**A0A0K8RKI9 – Aspartate aminotransferase, Ixodes ricinus**

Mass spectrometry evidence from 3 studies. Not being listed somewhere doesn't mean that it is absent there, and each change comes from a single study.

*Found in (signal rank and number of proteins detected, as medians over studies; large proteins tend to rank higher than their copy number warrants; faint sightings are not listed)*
midgut — rank 400 of 820 (3 studies, 300 to 500)

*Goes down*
5 days of feeding vs unfed [midgut of adult female Ixodes ricinus ticks]: 2.6× (n=3)
11 days after detachment vs unfed [midgut of adult female Ixodes ricinus ticks]: 2.9× (n=3)